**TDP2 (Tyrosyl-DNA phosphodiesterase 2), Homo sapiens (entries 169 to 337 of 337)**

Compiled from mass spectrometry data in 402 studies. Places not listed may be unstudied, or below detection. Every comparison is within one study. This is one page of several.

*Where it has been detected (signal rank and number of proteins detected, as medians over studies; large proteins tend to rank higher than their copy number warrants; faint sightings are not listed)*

KG-1a cells  no. 3800 of 6000 (1 study)
T-ALL cells  no. 4300 of 7500 (1 study)
MV4-11 cells  no. 4200 of 7000 (4 studies, 3000 to 4900)
SIG-M5 cells  no. 3800 of 5800 (1 study)
PSN1 cells  no. 4700 of 8900 (1 study)
MCF-7 cells  no. 4400 of 7600 (8 studies, middle half 4100 to 5000)
transplanted colon organoids  no. 4100 of 6700 (1 study)
placenta barrier model  no. 4300 of 7200 (1 study)
HEL92.1.7 cells  no. 3800 of 5800 (1 study)
BE(2)-C cells  no. 4300 of 7400 (1 study)
GSC456 glioblastoma stem cells  no. 4200 of 7000 (1 study)
stem cell-derived cerebral organoids  no. 3800 of 5600 (1 study)
HL-60 cells  no. 3800 of 5800 (2 studies)
Calu-3 cells  no. 4400 of 7400 (2 studies)
THP-1 cells  no. 4000 of 6100 (5 studies, 3800 to 4200)
CD8+ CAR-T cells  no. 4100 of 6400 (1 study)
Panc-1 cells  no. 4200 of 6800 (4 studies, 3400 to 4900)
A431 cells  no. 4500 of 7900 (1 study)
AML cells  no. 4000 of 6200 (2 studies, 3900 to 4200)
sperm  no. 4200 of 6800 (2 studies, 3300 to 5100)
ME-1 cells  no. 3900 of 5800 (1 study)
ML-2 cells  no. 4000 of 5800 (1 study)
UT-7 cells  no. 4000 of 5900 (1 study)
differentiated neural progenitor cells  no. 4000 of 5900 (1 study)
HT-29 cells  no. 5000 of 9100 (3 studies, 4200 to 5000)
AC16 cells  no. 4200 of 6500 (2 studies, 4000 to 4400)
T-REx-293 cells  no. 4900 of 8900 (1 study)
HMC3 cells  no. 4700 of 8100 (2 studies, 4300 to 5200)
medulloblastoma  no. 4600 of 7700 (2 studies, 3900 to 5300)
skin organoid epidermis  no. 4500 of 7100 (1 study)
COR-L24 cells  no. 4900 of 8500 (1 study)
cervical squamous cell carcinoma cells  no. 4300 of 6300 (1 study)
peripheral blood mononuclear cells  no. 4400 of 6600 (1 study)
cultured cancer cells  no. 5000 of 8300 (1 study)
cancer-associated fibroblasts  no. 4300 of 6400 (1 study)
HFFF2 cells  no. 4500 of 6700 (1 study)
microglia  no. 4700 of 7200 (1 study)
HFFF2 cells (Homo sapiens with Human betaherpesvirus 5)  no. 4600 of 6800 (1 study)
A549-hACE2 cells  no. 4500 of 6700 (1 study)
KBM-7 cells  no. 4800 of 7500 (1 study)
A549-hACE2 cells (Homo sapiens with Severe acute respiratory syndrome coronavirus 2)  no. 4600 of 6700 (1 study)
HaCaT cells  no. 5300 of 9000 (2 studies, 5200 to 5400)
SK-MEL-28 cells  no. 5900 of 11000 (1 study)
SW1990 cells  no. 4800 of 7000 (1 study)
NCI-H1568 cells  no. 4900 of 7200 (1 study)
lung  no. 5800 of 9800 (2 studies, 5000 to 6500)
melanoma cells  no. 5100 of 7400 (1 study)
medulloblastoma tumor  no. 5400 of 8300 (1 study)
iPSC-derived macrophages  no. 5800 of 9100 (1 study)
brain endothelial cells  no. 5800 of 8500 (1 study)
foreskin fibroblasts  no. 6000 of 9000 (1 study)
JJN-3 cells  no. 5900 of 8400 (1 study)
NCI-H660 cells  no. 6200 of 9500 (1 study)

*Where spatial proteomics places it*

cytosol  HEK293 cells, SGBS preadipocytes, A549 cells
nucleus  NCI-H1568 cells, NCI-H2009 cells

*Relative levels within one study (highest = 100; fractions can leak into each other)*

haematopoietic and lymphoid cancer cell lines 100, bone cancer cell lines 88, lung cancer cell lines 68, esophagus cancer cell lines 68, down to upper aerodigestive tract cancer cell lines 37
HCC1187 cells 100, SK-BR-3 cells 74, BT-549 cells 67, HCC1937 cells 64, down to HCC70 cells 55
CAL-51 cells 100, BT-20 cells 70, SUM149PT cells 70, MDA-MB-157 cells 66, down to HCC1419 cells 51
MDA-MB-468 cells 100, MDA-MB-231 cells 63, HCC1599 cells 63, BT-549 cells 58, down to SUM185PE cells 42
embryonic stem cells 100, embryoid bodies 92, foreskin fibroblasts 56
embryonic stem cells 100, embryoid bodies 73, foreskin fibroblasts 51
OCI-AML2 cells 100, PLB-985 cells 74, Kasumi-1 cells 66, Mono-Mac-6 cells 64, down to OCI-AML3 cells 21
HuH-1 cells 100, PLC/PRF/5 cells 96, Hep3B cells 62, HLE cells 62, down to SNU-182 cells 30
NCI-H2030 cells 100, K562 cells 71, Jurkat cells 52, BLM cells 47, down to SK-MEL-2 cells 23
HuH-1 cells 100, PLC/PRF/5 cells 95, PH5CM-LTb1 cells 84, PH5CH-LTm cells 69, down to SNU-182 cells 30

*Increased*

human 22Rv1 prostate cancer cells vs human RWPE-1 benign prostate epithelial cells | 22Rv1 prostate cancer cells vs benign RWPE-1 cells, both in MEM | 1.7× (n=3)
differentiated polarized monolayers of human ARPE-19 cells | LPS (24 h) vs untreated | 1.4× (n=3)
primary B cells isolated from human peripheral blood and cultured | EBV infection (2 days) vs uninfected | 1.3× (n=3)
primary B cells isolated from human peripheral blood and cultured | EBV infection (4 days) vs uninfected | 1.8× (n=3)
primary B cells isolated from human peripheral blood and cultured | EBV infection (7 days) vs uninfected | 1.4× (n=3)
human C3A hepatocellular carcinoma cells | 3D culture vs 2D culture | 1.9× (n=3)
differentiated epithelial cells of human colon organoids grown in vitro vs stem cells of human colon organoids grown in vitro | differentiated cells vs stem cells | 2.4× (n=3)
crude chromatin fraction of human HEK293 cells | heat shock vs control | 3.2× (n=3)
crude chromatin fraction of human HEK293 cells | heat shock followed by recovery vs control | 3× (n=3)
human Flp-In T-REx HEK293 cells inducibly expressing V5-FLAG-tagged GCase or empty vector | E326K GCase overexpression vs empty vector | 1.3× (n=2)
human HEK293T cells | 10-fold excess cysteine vs complete medium (24 h) | 1.6× (n=4)
human induced pluripotent stem cells 201B7 vs human dermal fibroblasts HDF1388 in culture | iPSC 201B7 vs parental dermal fibroblasts | 11× (n=3)
human iPSC-derived cardiomyocytes | day 60 vs day 5 of maturation, wild type | 2× (n=3)
human jejunal enteroids derived from adult stem cells | basal-out suspension culture vs Matrigel culture, both in differentiation medium for 6 days | 3× (n=4)
human jejunal enteroids derived from adult stem cells | apical-out suspension culture vs Matrigel culture, both in differentiation medium for 6 days | 4.8× (n=4)
early-stage non-small cell lung cancer tumours | large cell neuroendocrine carcinoma vs adenocarcinoma | 1.4× (n=10)
human MDA-MB-231 triple-negative breast cancer cells | TR-57 (150 nM, 48 h) vs DMSO vehicle | 1.5× (n=11)
human PaTu-8902 pancreatic cancer cells | 5 uM brequinar (7 days) vs DMSO | 1.5× (n=3)
human induced pluripotent stem cell-derived retinal pigment epithelium monolayers | 12 h after enzymatic dissociation vs undissociated monolayer | 1.5× (n=3)
human induced pluripotent stem cell-derived retinal pigment epithelium monolayers | 48 h after enzymatic dissociation vs undissociated monolayer | 1.8× (n=3)
in vitro differentiated human SGBS adipocytes | 10 µM TBBPA vs DMSO (8 days) | 3.9× (n=4)
in vitro differentiated human SGBS adipocytes | 10 µM TCBPA vs DMSO (8 days) | 1.8× (n=4)
human SW1222 colorectal cancer cells | hypoxia vs normoxia, both at pH 7.4 | 2× (n=3)

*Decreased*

colon tissue from colorectal cancer patients | colorectal cancer tumor vs adjacent normal tissue | 1.8× (n=45)
colorectal cancer patient-derived organoid cells expanded in culture | interferon gamma (600 ng/ml, 48 h) vs DMSO vehicle control | 2× (n=3)
colorectal adenocarcinoma tissue of colorectal cancer patients vs colonic mucosa of colorectal cancer patients | colorectal adenocarcinoma vs matched benign colonic mucosa | 1.9× (n=15)
10-week cortical organoids differentiated from human induced pluripotent stem cells vs human induced pluripotent stem cells (UCLiOO017-A-1 line) | cortical organoids (IDMA medium) vs undifferentiated iPSCs | 2.9× (n=3)
embryoid bodies differentiated from human HS980 embryonic stem cells vs human HS980 embryonic stem cells | embryoid body differentiation vs undifferentiated stem cells | 1.4× (n=3)
human GSC456 glioblastoma stem cells | YRDC knockdown vs control knockdown, both in high threonine medium | 1.4× (n=4)
human HCT116 colorectal cancer cells | CSC-enriched spheroids in serum-free 3D culture vs adherent parental cells in serum-containing medium | 3.5× (n=3)
human HL-60 clone 15 cells | sodium butyrate (0.5 mM, 5 days) vs undifferentiated | 1.8× (n=4)
human HL-60 clone 15 cells | sodium butyrate plus IL-5 (5 days) vs undifferentiated | 1.7× (n=4)
human HMC3 microglial cells | narciclasine (24 h) vs DMSO | 1.8× (n=3)
human HMC3 microglial cells | Torin2 (24 h) vs DMSO | 3× (n=3)
human HT29 colorectal cancer cells | PHD2 and GSTP1 double knockout vs control | 1.5× (n=3)
human Huh7 hepatoma cells | MERS-CoV infection (24 h) vs mock | 1.5× (n=3)
human imBMEP-A immortalized bone marrow erythroid progenitor cells | day 7 vs day 0 of differentiation | 2.9× (n=8)
proliferative early-passage human IMR90 lung fibroblasts | DMAG-17 (3 days) vs untreated | 2.7× (n=3)
human hiPSC-derived Ngn2-induced neurons vs human hiPSCs | Ngn2-induced neurons (18 days) vs hiPSCs | 3.3× (n=2)
H9 human embryonic stem cells differentiating into induced neurons by NGN2 induction | day 1 vs day 0 of neuronal differentiation | 1.3× (n=2)
H9 human embryonic stem cells differentiating into induced neurons by NGN2 induction | day 2 vs day 0 of neuronal differentiation | 1.4× (n=2)
H9 human embryonic stem cells differentiating into induced neurons by NGN2 induction | day 4 vs day 0 of neuronal differentiation | 1.4× (n=2)
H9 human embryonic stem cells differentiating into induced neurons by NGN2 induction | day 6 vs day 0 of neuronal differentiation | 1.5× (n=2); this study has 3 more such comparisons
human iPSC-derived NGN2-induced glial-free excitatory neurons (igNeurons) differentiated from iPSCs | 9 days of differentiation vs undifferentiated iPSCs | quantified only in iPSC day 0 (n=3)
human iPSC-derived cells carrying doxycycline-inducible NGN2, cultured feeder-free | day 7 of neuronal induction vs undifferentiated iPSCs | 2.8× (n=3)
human iPSC-derived cells carrying doxycycline-inducible NGN2, cultured feeder-free | day 14 of neuronal induction vs undifferentiated iPSCs | 2.8× (n=3)
human induced pluripotent stem cells differentiated into keratinocytes in culture | day 17 of differentiation vs day 0 | 2.8× (n=5)
human KOLF2.1J iPSCs differentiated into neurons in culture | day 7 of neuronal differentiation vs undifferentiated iPSCs | 3.8× (n=5)
human KOLF2.1J iPSCs differentiated into neurons in culture | day 10 of neuronal differentiation vs undifferentiated iPSCs | 4.7× (n=5)
human KOLF2.1J iPSCs differentiated into neurons in culture | day 14 of neuronal differentiation vs undifferentiated iPSCs | 4.3× (n=5)
human KOLF2.1J iPSCs differentiated into neurons in culture | day 21 of neuronal differentiation vs undifferentiated iPSCs | 6.3× (n=5)
human KOLF2.1J iPSCs differentiated into neurons in culture | day 28 of neuronal differentiation vs undifferentiated iPSCs | 4.9× (n=5)
human NGN3-inducible iPSC-derived neurons (NGN3m line) differentiated in culture | day 5 vs day 0 of doxycycline-induced NGN3 differentiation | quantified only in Day 0 (n=3)
human NGN3-inducible iPSC-derived neurons (NGN3m line) differentiated in culture | day 5 vs day 3 of doxycycline-induced NGN3 differentiation | quantified only in Day 3 (n=3)
human iPSC-derived (KOLF2.1J) neurons differentiated for 21 days | HSV-1 (MOI 1, 5 days) vs mock infection | 1.7× (n=3)
human Ff-I01 iPSCs differentiated into hepatocyte-like cells in 2D culture | day 4 of differentiation vs day 0 iPSCs | 1.5× (n=2)
human Ff-I01 iPSCs differentiated into hepatocyte-like cells in 2D culture | day 7 of differentiation vs day 0 iPSCs | 1.7× (n=3)
human Ff-I01 iPSCs differentiated into hepatocyte-like cells in 2D culture | day 9 of differentiation vs day 0 iPSCs | 1.8× (n=3)
human Ff-I01 iPSCs differentiated into hepatocyte-like cells in 2D culture | day 11 of differentiation vs day 0 iPSCs | 1.9× (n=3); this study has 2 more such comparisons
human K029A melanoma cells | pitavastatin (24 h) vs DMSO, in BRAF-inhibitor resistant cells | 1.3× (n=3)
human K029A melanoma cells | chronic BRAF-inhibitor resistant vs parental, both DMSO-treated | 1.4× (n=3)
human K562 cells with SNORD127 gene inactivated | PMA vs untreated, in SNORD127-inactivated cells | 1.5× (n=3)
human LM3 hepatocellular carcinoma cells | MALAT1 knockdown vs negative control | 1.8× (n=3)
human LUHMES cells differentiated towards neurons in culture | day 15 of differentiation vs day 0, wild type | 2.4× (n=3)
human MDA-MB-231 breast cancer cells | palbociclib (7 days) vs DMSO, in serum-containing medium | 2.7× (n=2)
human MDA-MB-231 breast cancer cells | palbociclib (7 days) vs DMSO, serum-free medium for the last 24 h | 2.6× (n=3)
human MM1.S multiple myeloma cells | dexamethasone plus spironolactone 10 µM vs solvent control | 1.8× (n=4)
pancreatic cells differentiated in vitro from human embryonic stem cell line HUES8 | day 59 duct-like organoids vs day 13 pancreatic progenitors | 1.5× (n=3)
human ReNcell neural stem cells differentiated into neurons | day 3 vs day 0 of neuronal induction, 2D culture | 1.6× (n=2)
human ReNcell neural stem cells differentiated into neurons | day 8 vs day 0 of neuronal induction, 2D culture | 1.7× (n=2)
human ReNcell neural stem cells differentiated into neurons | day 18 vs day 0 of neuronal induction, 2D culture | 1.7× (n=2)
human SH-SY5Y neuroblastoma cells | retinoic acid in 10% FBS for 6 days vs undifferentiated | 1.9× (n=3)
human SH-SY5Y neuroblastoma cells | retinoic acid then retinoic acid plus TPA in 10% FBS for 6 days vs undifferentiated | 1.7× (n=3)
human SH-SY5Y neuroblastoma cells | differentiation for 10 days vs undifferentiated, wild type | 1.7× (n=3)
human U2OS cells | EL133 vs DMSO | 1.5× (n=4)
human U937 promonocytic cells | DON plus prostratin vs untreated | 1.3× (n=3)
human umbilical vein endothelial cells (HUVEC) cultured under flow or static conditions | laminar shear stress vs static | 1.8× (n=4)

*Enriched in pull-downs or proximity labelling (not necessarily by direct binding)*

streptavidin BioID pull-downs from human HEK293 T-REx Flp-In cells | BirA*-FTO pull-down vs NLS-BirA* | 4.6× (n=4)
streptavidin pull-downs of biotinylated proteins from human HAP1 cells | TurboID-PARP7 pull-down vs parental cells without TurboID | quantified only in TurboID-PARP7 (n=3)
proximity-labelled proteins in human Flp-In T-REx 293 UPF3B knockout cells | TurboID-UPF3B wild type vs TurboID control | quantified only in UPF3B wild type (n=3)
streptavidin pull-downs of biotinylated proteins from human HEK293 cells | TurboID-CFTR WT pull-down vs non-transfected cells | quantified only in TurboID-CFTR WT (n=4)
streptavidin pull-downs of biotinylated proteins from human Flp-In T-REx HEK293 cells | TurboID-SCAPER pull-down vs untagged cells, both with combretastatin A4 | 2.4× (n=2)
streptavidin pull-downs of biotinylated proteins from human Flp-In T-REx 293 cells expressing TurboID fusions | TurboID-TMEM192 vs cytosolic TurboID-NES, both after starvation and replenishment | 17× (n=3)
streptavidin pull-downs of biotinylated proteins from human HEK293T cells | N-terminal BirA-PAX3-FOXO1 proximity labelling vs BirA alone | 6.6× (n=4)
streptavidin pull-downs of biotinylated proteins from human HEK293T cells expressing miniTurbo fusions | ZNF746 miniTurbo pull-down (DMSO) vs NLS-miniTurbo control | 2.4× (n=3)
streptavidin pull-downs of biotinylated proteins from human HEK-293T cells transduced with lentiviral constructs | TurboID::SQSTM1 pull-down vs TurboID alone | 3.3× (n=4)
RIME pull-downs from human MCF-7 cells | TRIM24 pull-down vs IgG | quantified only in MCF-7 TRIM24 (n=4)
anti-FLAG pull-downs from human MDA-MB-231 cells | TDP2 pull-down vs control pull-down, untreated | quantified only in TDP2 (n=3)
anti-FLAG pull-downs from human MDA-MB-231 cells | TDP2 pull-down vs control pull-down, both with etoposide | quantified only in TDP2 etoposide (n=4)
streptavidin pull-downs of biotinylated proteins from human MRC-5/hTERT lung fibroblasts expressing TurboID fusions | IFNAR2-TurboID vs Lyn11-GFP-TurboID, both with IFN-α2 for 60 min | quantified only in IFNAR2 60 min (n=3)
streptavidin pull-downs of biotinylated proteins from human RKO cells expressing TurboID-TRIM52 vs streptavidin pull-downs of biotinylated proteins from human RKO cells expressing TurboID-EGFP | TurboID-TRIM52 pull-down vs TurboID-EGFP pull-down, both with epoxomicin | quantified only in TRIM52 epoxomicin (n=3)
streptavidin pull-downs from human RPMI8226 cells expressing TurboID-CSN5 | TurboID-CSN5 with biotin vs without biotin | 2× (n=3)
Ni-NTA pull-downs of RNF4-TULIP2 constructs from human U2OS cells | RNF4-TULIP2 pull-down vs RNF4-TULIP2-ΔGG pull-down | quantified only in RNF4-TULIP2 (n=2)
anti-GFP pull-downs from human U2OS cells | GFP-VPS4a pull-down vs GFP control pull-down | quantified only in VPS4a bait (n=3)
RIME chromatin pull-downs from human VCaP cells | SUMO2/3 pull-down vs IgG control pull-down, vehicle-treated | 23× (n=3)
RIME chromatin pull-downs from human VCaP cells | AR pull-down vs normal rabbit serum control pull-down, both with DHT for 2 h | quantified only in AR DMSO DHT (n=3)

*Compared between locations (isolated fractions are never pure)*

Homo sapiens CD4+ T cells | nucleus vs cytosol, resting cells | 1.6× lower (n=3)
Homo sapiens CD4+ T cells | membrane/organelle fraction vs cytosol, resting cells | 1.9× lower (n=3)
Homo sapiens | foreskin fibroblasts vs H9 embryonic stem cells | 1.8× lower (n=3)
Homo sapiens | foreskin fibroblasts vs HS980 embryonic stem cells | 1.9× lower (n=3)
Homo sapiens HEK293F cells | nuclear fraction vs cytoplasmic fraction | 2× higher (n=4)
human HEK293T cells expressing cleavable epitope-tagged REEP5 | microsomes vs cell lysate | 1.3× lower (n=3)
Homo sapiens | KURAMOCHI vs CAOV3 cells | 2.7× lower (n=6)
Homo sapiens | islets vs exocrine tissue, non-pregnant | 1.6× higher (n=6)